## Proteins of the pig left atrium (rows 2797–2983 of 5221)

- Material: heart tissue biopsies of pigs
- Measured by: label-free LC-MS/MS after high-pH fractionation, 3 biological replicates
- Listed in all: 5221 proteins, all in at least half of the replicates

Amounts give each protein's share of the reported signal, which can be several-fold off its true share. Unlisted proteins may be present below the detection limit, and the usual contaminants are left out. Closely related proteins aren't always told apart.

2797. ARF6 ADP-ribosylation factor 6 [Q007T5]: 17 ppm
2798. CDC42EP1 CDC42 effector protein (Rho GTPase binding) 1 [ENSSSCP00000027300]: 17 ppm
2799. CCDC47 coiled-coil domain containing 47 [ENSSSCP00000021016]: 17 ppm
2800. NCKAP1 NCK-associated protein 1 [ENSSSCP00000016973]: 17 ppm
2801. ENSSSCG00000002539 Uncharacterized protein [ENSSSCP00000002748]: 17 ppm
2802. SART1 squamous cell carcinoma antigen recognized by T cells [ENSSSCP00000013783]: 17 ppm
2803. ENSSSCG00000016088 Uncharacterized protein [ENSSSCP00000017044]: 17 ppm
2804. ARHGAP10 Rho GTPase activating protein 10 [ENSSSCP00000009633]: 17 ppm
2805. ENSSSCG00000029618 Uncharacterized protein [ENSSSCP00000027728]: 17 ppm
2806. DDX23 DEAD (Asp-Glu-Ala-Asp) box polypeptide 23 [ENSSSCP00000025706]: 17 ppm
2807. ENSSSCG00000025933 inosine triphosphatase (nucleoside triphosphate pyrophosphatase) [ENSSSCP00000028215]: 17 ppm
2808. OTUD4 OTU deubiquitinase 4 [ENSSSCP00000009647]: 17 ppm
2809. NUFIP2 nuclear fragile X mental retardation protein interacting protein 2 [ENSSSCP00000018843]: 17 ppm
2810. ENSSSCG00000008183 Uncharacterized protein [ENSSSCP00000008736]: 17 ppm
2811. VWF von Willebrand factor [ENSSSCP00000000759]: 17 ppm
2812. NDRG1 N-myc downstream regulated 1 [ENSSSCP00000006355]: 16 ppm
2813. ENSSSCG00000020893 Sus scrofa transporter 1, ATP-binding cassette, sub-family B (MDR/TAP) (TAP1), mRNA. [ENSSSCP00000001588]: 16 ppm
2814. GSK3A Uncharacterized protein [ENSSSCP00000003288]: 16 ppm
2815. RTN4 Sus scrofa reticulon 4 (RTN4), mRNA. [ENSSSCP00000008972]: 16 ppm
2816. RASA1 RAS p21 protein activator (GTPase activating protein) 1 [ENSSSCP00000015040]: 16 ppm
2817. NDUFAF3 NADH dehydrogenase (ubiquinone) complex I, assembly factor 3 [ENSSSCP00000012124]: 16 ppm
2818. TOP1 topoisomerase (DNA) I [ENSSSCP00000023570]: 16 ppm
2819. RCC1 regulator of chromosome condensation 1 [ENSSSCP00000027329]: 16 ppm
2820. VPS37B vacuolar protein sorting 37 homolog B (S. cerevisiae) [ENSSSCP00000021782]: 16 ppm
2821. ENSSSCG00000009323 microtubule associated tumor suppressor candidate 2 [ENSSSCP00000009949]: 16 ppm
2822. LRSAM1 Uncharacterized protein [ENSSSCP00000006013]: 16 ppm
2823. ATE1 arginyltransferase 1 [ENSSSCP00000011403]: 16 ppm
2824. CRYL1 Sus scrofa CRY protein (CRY), mRNA. [ENSSSCP00000009883]: 16 ppm
2825. MMS19 MMS19 nucleotide excision repair homolog (S. cerevisiae) [ENSSSCP00000011209]: 16 ppm
2826. ENSSSCG00000029377 Uncharacterized protein [ENSSSCP00000023790]: 16 ppm
2827. CTNNA3 catenin (cadherin-associated protein), alpha 3 [ENSSSCP00000010905]: 16 ppm
2828. GGA2 golgi-associated, gamma adaptin ear containing, ARF binding protein 2 [ENSSSCP00000011511]: 16 ppm
2829. ENSSSCG00000006246 coiled-coil-helix-coiled-coil-helix domain containing 7 [ENSSSCP00000006659]: 16 ppm
2830. ENSSSCG00000022439 [ENSSSCP00000021805]: 16 ppm
2831. DDRGK1 DDRGK domain containing 1 [ENSSSCP00000007622]: 16 ppm
2832. GNA13 guanine nucleotide binding protein (G protein), alpha 13 [ENSSSCP00000018290]: 16 ppm
2833. CXADR [ENSSSCP00000012795]: 16 ppm
2834. ZC3HAV1 Sus scrofa zinc finger CCCH-type, antiviral 1 (ZC3HAV1), mRNA. [ENSSSCP00000017495]: 16 ppm
2835. ALR growth factor, augmenter of liver regeneration [ENSSSCP00000008580]: 16 ppm
2836. EMILIN2 elastin microfibril interfacer 2 [ENSSSCP00000004001]: 16 ppm
2837. ENSSSCG00000002725 [ENSSSCP00000002940]: 16 ppm
2838. COMMD6 TBC1 domain family, member 4 [ENSSSCP00000010105]: 16 ppm
2839. PLBD2 phospholipase B domain containing 2 [ENSSSCP00000010537]: 16 ppm
2840. SKIV2L superkiller viralicidic activity 2-like (S. cerevisiae) [ENSSSCP00000001524]: 16 ppm
2841. CBR3 carbonyl reductase 3 [ENSSSCP00000012833]: 16 ppm
2842. RANBP3 RAN binding protein 3 [ENSSSCP00000014380]: 16 ppm
2843. CERS4 Sus scrofa ceramide synthase 4 (LASS4), mRNA. [ENSSSCP00000014448]: 16 ppm
2844. PTPN6 Tyrosine-protein phosphatase non-receptor type 6 [ENSSSCP00000024517]: 16 ppm
2845. SLC16A7 solute carrier family 16 (monocarboxylate transporter), member 7 [ENSSSCP00000000485]: 16 ppm
2846. ENSSSCG00000029695 Uncharacterized protein [ENSSSCP00000022210]: 16 ppm
2847. TRIP6 thyroid hormone receptor interactor 6 [ENSSSCP00000021756]: 16 ppm
2848. FCGRT Sus scrofa Fc fragment of IgG, receptor, transporter, alpha (FCGRT), mRNA. [ENSSSCP00000003457]: 16 ppm
2849. UQCC2 ubiquinol-cytochrome c reductase complex assembly factor 2 [ENSSSCP00000021674]: 16 ppm
2850. NFIX Nuclear factor 1 [ENSSSCP00000014611]: 16 ppm
2851. PUDP haloacid dehalogenase-like hydrolase domain containing 1 [ENSSSCP00000026990]: 16 ppm
2852. CHORDC1 cysteine and histidine-rich domain (CHORD) containing 1 [ENSSSCP00000015855]: 16 ppm
2853. NSDHL NAD(P) dependent steroid dehydrogenase-like [ENSSSCP00000013565]: 16 ppm
2854. RANGRF RAN guanine nucleotide release factor [ENSSSCP00000025918]: 16 ppm
2855. AP3M1 adaptor-related protein complex 3, mu 1 subunit [ENSSSCP00000010999]: 16 ppm
2856. TBC1D17 TBC1 domain family, member 17 [ENSSSCP00000003465]: 16 ppm
2857. SNW1 SNW domain containing 1 [ENSSSCP00000020257]: 16 ppm
2858. APOF Sus scrofa ovarian and testicular apolipoprotein N (ApoN), mRNA. [ENSSSCP00000000424]: 16 ppm
2859. CDKN2AIP Uncharacterized protein [ENSSSCP00000016719]: 16 ppm
2860. GMPR2 guanosine monophosphate reductase 2 [ENSSSCP00000025669]: 16 ppm
2861. ENSSSCG00000025630 Uncharacterized protein [ENSSSCP00000027549]: 16 ppm
2862. ENSSSCG00000028102 toll interacting protein [ENSSSCP00000019402]: 16 ppm
2863. MTM1 myotubularin 1 [ENSSSCP00000013548]: 16 ppm
2864. LACTB lactamase, beta [ENSSSCP00000004928]: 16 ppm
2865. ATP1A2 Sus scrofa ATPase, Na+/K+ transporting, alpha 2 polypeptide (ATP1A2), mRNA. [ENSSSCP00000006814]: 16 ppm
2866. IRF2BPL interferon regulatory factor 2 binding protein-like [ENSSSCP00000002593]: 16 ppm
2867. ENSSSCG00000021128 heterogeneous nuclear ribonucleoprotein H2 (H) [ENSSSCP00000019538]: 16 ppm
2868. GUSB Sus scrofa glucuronidase, beta (GUSB), mRNA. [ENSSSCP00000008265]: 16 ppm
2869. ME1 malic enzyme 1, NADP(+)-dependent, cytosolic [ENSSSCP00000004804]: 16 ppm
2870. DOCK9 dedicator of cytokinesis 9 [ENSSSCP00000027581]: 16 ppm
2871. SLIT3 slit homolog 3 (Drosophila) [ENSSSCP00000018024]: 16 ppm
2872. GABARAPL2 GABA(A) receptor-associated protein-like 2 [ENSSSCP00000002922]: 16 ppm
2873. ENSSSCG00000029166 Uncharacterized protein [ENSSSCP00000023278]: 15 ppm
2874. SNRPC small nuclear ribonucleoprotein polypeptide C [ENSSSCP00000001662]: 15 ppm
2875. TNIK TRAF2 and NCK interacting kinase [ENSSSCP00000020924]: 15 ppm
2876. UFC1 ubiquitin-fold modifier conjugating enzyme 1 [ENSSSCP00000006782]: 15 ppm
2877. SCRN2 secernin 2 [ENSSSCP00000018569]: 15 ppm
2878. GPD1 glycerol-3-phosphate dehydrogenase 1 (soluble) [ENSSSCP00000000226]: 15 ppm
2879. NQO1 NAD(P)H dehydrogenase, quinone 1 [ENSSSCP00000002972]: 15 ppm
2880. IMPAD1 Sus scrofa inositol monophosphatase domain containing 1 (IMPAD1), mRNA. [ENSSSCP00000006654]: 15 ppm
2881. BAIAP2 BAI1-associated protein 2 [ENSSSCP00000018161]: 15 ppm, seen in 2 of 3
2882. PKIG cAMP-dependent protein kinase inhibitor gamma [Q7YQJ4]: 15 ppm
2883. EMC2 ER membrane protein complex subunit 2 [ENSSSCP00000006445]: 15 ppm
2884. SERPINE2 Sus scrofa nexin-1 (PN-1), mRNA. [ENSSSCP00000029164]: 15 ppm
2885. GRWD1 glutamate-rich WD repeat containing 1 [ENSSSCP00000003392]: 15 ppm
2886. NR3C1 Sus scrofa nuclear receptor subfamily 3, group C, member 1 (glucocorticoid receptor) (NR3C1), mRNA. [ENSSSCP00000015324]: 15 ppm
2887. ENSSSCG00000008074 Uncharacterized protein [ENSSSCP00000008623]: 15 ppm, seen in 2 of 3
2888. TSNAX [ENSSSCP00000010849]: 15 ppm
2889. GALNT2 polypeptide N-acetylgalactosaminyltransferase 2 [ENSSSCP00000010862]: 15 ppm
2890. DRAP1 DR1-associated protein 1 (negative cofactor 2 alpha) [ENSSSCP00000013786]: 15 ppm
2891. ARGLU1 [ENSSSCP00000010183]: 15 ppm
2892. ENSSSCG00000024691 [ENSSSCP00000020656]: 15 ppm
2893. ALPK2 alpha-kinase 2 [ENSSSCP00000005292]: 15 ppm
2894. SON SON DNA binding protein [ENSSSCP00000020641]: 15 ppm
2895. HSPBP1 HSPA (heat shock 70kDa) binding protein, cytoplasmic cochaperone 1 [ENSSSCP00000003567]: 15 ppm
2896. RBM3 Sus scrofa RNA binding motif (RNP1, RRM) protein 3 (RBM3), mRNA. [ENSSSCP00000019428]: 15 ppm
2897. DCAKD dephospho-CoA kinase domain containing [ENSSSCP00000018372]: 15 ppm
2898. FAM151B family with sequence similarity 151, member B [ENSSSCP00000015018]: 15 ppm
2899. ENSSSCG00000027150 Uncharacterized protein [ENSSSCP00000025106]: 15 ppm
2900. RNMT RNA (guanine-7-) methyltransferase [ENSSSCP00000020882]: 15 ppm
2901. ENSSSCG00000016879 mitochondrial ribosomal protein S30 [ENSSSCP00000017887]: 15 ppm
2902. DMXL1 Dmx-like 1 [ENSSSCP00000022166]: 15 ppm, seen in 2 of 3
2903. U2SURP U2 snRNP-associated SURP domain containing [ENSSSCP00000012455]: 15 ppm
2904. TDRD3 Uncharacterized protein [ENSSSCP00000010090]: 15 ppm
2905. TBL2 transducin (beta)-like 2 [ENSSSCP00000008233]: 15 ppm
2906. PUS1 pseudouridylate synthase 1 [ENSSSCP00000010403]: 15 ppm
2907. CTCF Uncharacterized protein [ENSSSCP00000022096]: 15 ppm
2908. MCU mitochondrial calcium uniporter [ENSSSCP00000010970]: 15 ppm
2909. C1orf198 chromosome 1 open reading frame 198 [ENSSSCP00000010858]: 15 ppm
2910. S100A14 S100 calcium binding protein A14 [ENSSSCP00000007017]: 15 ppm, seen in 2 of 3
2911. GNG11 guanine nucleotide binding protein (G protein), gamma 11 [ENSSSCP00000016251]: 15 ppm
2912. EIF4G3 [ENSSSCP00000003812]: 15 ppm
2913. EFTUD1 [ENSSSCP00000028114]: 15 ppm
2914. TUBGCP2 tubulin, gamma complex associated protein 2 [ENSSSCP00000011485]: 15 ppm
2915. CFD Complement factor D [P51779]: 15 ppm
2916. TIGAR chromosome 12 open reading frame 5 [ENSSSCP00000021128]: 15 ppm
2917. ENSSSCG00000029421 Uncharacterized protein [ENSSSCP00000025497]: 15 ppm
2918. ENSSSCG00000028090 dual specificity phosphatase 23 [ENSSSCP00000027379]: 15 ppm
2919. MAP4K4 mitogen-activated protein kinase kinase kinase kinase 4 [ENSSSCP00000008715]: 15 ppm
2920. MT-ND5 NADH-ubiquinone oxidoreductase chain 5 [Q9TDR1]: 15 ppm
2921. SSR1 signal sequence receptor, alpha [ENSSSCP00000001093]: 15 ppm, seen in 2 of 3
2922. PTPN21 protein tyrosine phosphatase, non-receptor type 21 [ENSSSCP00000002625]: 15 ppm
2923. ERLIN1 Sus scrofa ER lipid raft associated 1 (ERLIN1), mRNA. [ENSSSCP00000011237]: 15 ppm
2924. PPP6C protein phosphatase 6, catalytic subunit [ENSSSCP00000005999]: 15 ppm
2925. KIAA1671 [ENSSSCP00000010621]: 15 ppm
2926. MUL1 mitochondrial E3 ubiquitin protein ligase 1 [ENSSSCP00000023363]: 15 ppm
2927. COL5A1 collagen, type V, alpha 1 [ENSSSCP00000006161]: 15 ppm
2928. TFAM Sus scrofa transcription factor A, mitochondrial (TFAM), nuclear gene encoding mitochondrial protein, mRNA. [ENSSSCP00000019961]: 15 ppm
2929. MRPS28 mitochondrial ribosomal protein S28 [ENSSSCP00000006569]: 15 ppm
2930. COX7A2 Sus scrofa COX7A2 protein (COX7A2), mRNA. [ENSSSCP00000004833]: 15 ppm
2931. ENSSSCG00000001696 mitochondrial ribosomal protein L14 [ENSSSCP00000001848]: 15 ppm
2932. GON7 chromosome 14 open reading frame 142 [ENSSSCP00000002661]: 15 ppm
2933. C6 complement component 6 [ENSSSCP00000017868]: 15 ppm
2934. FES FES proto-oncogene, tyrosine kinase [ENSSSCP00000001988]: 14 ppm
2935. IGFBP5 Uncharacterized protein [ENSSSCP00000028711]: 14 ppm
2936. DCTN6 Sus scrofa dynactin 6 (DCTN6), mRNA. [ENSSSCP00000027194]: 14 ppm
2937. SERAC1 Uncharacterized protein [ENSSSCP00000013105]: 14 ppm
2938. RAB3A Sus scrofa RAB3A, member RAS oncogene family (RAB3A), mRNA. [ENSSSCP00000014777]: 14 ppm
2939. VPS16 vacuolar protein sorting 16 homolog (S. cerevisiae) [ENSSSCP00000007629]: 14 ppm
2940. SFXN3 sideroflexin 3 [ENSSSCP00000027504]: 14 ppm
2941. DNAJB2 DnaJ (Hsp40) homolog, subfamily B, member 2 [ENSSSCP00000017180]: 14 ppm
2942. ENSSSCG00000011565 BRICK1, SCAR/WAVE actin-nucleating complex subunit [ENSSSCP00000012325]: 14 ppm
2943. CFAP36 cilia and flagella associated protein 36 [ENSSSCP00000008964]: 14 ppm
2944. ENSSSCG00000030024 [ENSSSCP00000020635]: 14 ppm
2945. TBC1D8B TBC1 domain family, member 8B (with GRAM domain) [ENSSSCP00000028802]: 14 ppm
2946. POFUT2 Uncharacterized protein [ENSSSCP00000012870]: 14 ppm
2947. TMCO1 Sus scrofa transmembrane and coiled-coil domains 1 (TMCO1), mRNA. [ENSSSCP00000006742]: 14 ppm
2948. SNCA Sus scrofa synuclein, alpha (non A4 component of amyloid precursor) (SNCA), mRNA. [ENSSSCP00000009812]: 14 ppm
2949. ENSSSCG00000016154 Uncharacterized protein [ENSSSCP00000017113]: 14 ppm
2950. EXOC5 exocyst complex component 5 [ENSSSCP00000005445]: 14 ppm
2951. SAT2 Thialysine N-epsilon-acetyltransferase [Q7PCJ9]: 14 ppm
2952. SPRYD7 SPRY domain containing 7 [ENSSSCP00000010021]: 14 ppm
2953. ENSSSCG00000029531 Uncharacterized protein [ENSSSCP00000027150]: 14 ppm
2954. MT-ND2 NADH-ubiquinone oxidoreductase chain 2 [O79875]: 14 ppm
2955. ENSSSCG00000029702 Uncharacterized protein [ENSSSCP00000019516]: 14 ppm
2956. ENSSSCG00000002296 retinol dehydrogenase 11 (all-trans/9-cis/11-cis) [ENSSSCP00000002493]: 14 ppm
2957. MAPK8IP3 mitogen-activated protein kinase 8 interacting protein 3 [ENSSSCP00000008562]: 14 ppm
2958. SPCS1 Sus scrofa signal peptidase complex subunit 1 homolog (S. cerevisiae) (SPCS1), mRNA. [ENSSSCP00000012199]: 14 ppm
2959. VWA1 von Willebrand factor A domain containing 1 [ENSSSCP00000003627]: 14 ppm
2960. CAMK1D calcium/calmodulin-dependent protein kinase ID [ENSSSCP00000025648]: 14 ppm
2961. PPP6R2 protein phosphatase 6, regulatory subunit 2 [ENSSSCP00000001038]: 14 ppm
2962. ENSSSCG00000008254 [ENSSSCP00000008813]: 14 ppm
2963. EMC7 Sus scrofa chromosome 15 open reading frame 24 ortholog (C7H15orf24), mRNA. [ENSSSCP00000027867]: 14 ppm
2964. FUBP3 far upstream element (FUSE) binding protein 3 [ENSSSCP00000006109]: 14 ppm
2965. SUPT6H [ENSSSCP00000018832]: 14 ppm
2966. EXOG endo/exonuclease (5-3), endonuclease G-like [ENSSSCP00000012004]: 14 ppm
2967. ELP2 elongator acetyltransferase complex subunit 2 [ENSSSCP00000019467]: 14 ppm
2968. AP1M1 adaptor-related protein complex 1, mu 1 subunit [ENSSSCP00000014730]: 14 ppm
2969. IKBKG Sus scrofa inhibitor of kappa light polypeptide gene enhancer in B-cells, kinase gamma (IKBKG), mRNA. [ENSSSCP00000031038]: 14 ppm
2970. CSK c-src tyrosine kinase [ENSSSCP00000002078]: 14 ppm
2971. ENSSSCG00000007550 cytochrome c oxidase assembly homolog 19 (S. cerevisiae) [ENSSSCP00000008063]: 14 ppm
2972. ENSSSCG00000001922 ariadne RBR E3 ubiquitin protein ligase 1 [ENSSSCP00000002101]: 14 ppm
2973. GIT1 G protein-coupled receptor kinase interacting ArfGAP 1 [ENSSSCP00000018845]: 14 ppm
2974. TAPT1 transmembrane anterior posterior transformation 1 [ENSSSCP00000019996]: 14 ppm
2975. NUP210 nucleoporin 210kDa [ENSSSCP00000012374]: 14 ppm
2976. ATG7 Sus scrofa ATG7 autophagy related 7 homolog (S. cerevisiae) (ATG7), mRNA. [ENSSSCP00000012334]: 14 ppm
2977. MATN2 matrilin 2 [ENSSSCP00000006494]: 14 ppm
2978. LMF2 lipase maturation factor 2 [ENSSSCP00000001032]: 14 ppm
2979. TWF1 twinfilin actin-binding protein 1 [ENSSSCP00000000848]: 14 ppm
2980. SNX18 Uncharacterized protein [ENSSSCP00000027793]: 14 ppm
2981. HDAC6 histone deacetylase 6 [ENSSSCP00000022636]: 14 ppm
2982. ENOSF1 enolase superfamily member 1 [ENSSSCP00000021666]: 14 ppm
2983. USE1 unconventional SNARE in the ER 1 homolog (S. cerevisiae) [ENSSSCP00000014752]: 14 ppm